Title: Proteasome assembly chaperone 1 (LOC100789132) in Glycine max

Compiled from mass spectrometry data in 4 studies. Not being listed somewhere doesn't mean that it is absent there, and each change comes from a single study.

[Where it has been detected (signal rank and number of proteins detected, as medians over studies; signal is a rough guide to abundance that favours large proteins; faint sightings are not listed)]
- leaf: rank 1200 of 7200 (1 study)
- seed: rank 1600 of 3500 (1 study)
- root: rank 2300 of 5500 (1 study)
- alternative protein food: rank 2400 of 4300 (1 study)